Title: Caenorhabditis elegans Peroxisome assembly protein 12 (prx-12)

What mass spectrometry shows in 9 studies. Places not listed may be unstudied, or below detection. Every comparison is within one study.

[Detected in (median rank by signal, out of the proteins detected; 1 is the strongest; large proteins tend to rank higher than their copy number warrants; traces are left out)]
whole body; no. 830 of 5200 (5 studies, 160 to 3600)
whole organism; no. 1900 of 5300 (1 study)
intestine; no. 1400 of 2100 (1 study)
L4 larva; no. 2700 of 6000 (1 study)
whole animal; no. 2300 of 4300 (1 study)
young adult; no. 3200 of 5400 (1 study)

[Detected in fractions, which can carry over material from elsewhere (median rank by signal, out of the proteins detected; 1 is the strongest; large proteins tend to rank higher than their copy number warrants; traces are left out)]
L4 larva, mitochondria; no. 1100 of 5900 (1 study)

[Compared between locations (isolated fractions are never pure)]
Caenorhabditis elegans | gonad vs intestine, single-worm tissue | quantified only in intestine, 1 worm (n=6)
Caenorhabditis elegans | gonad vs intestine, tissue pooled from five worms | quantified only in intestine, 5 worms (n=4)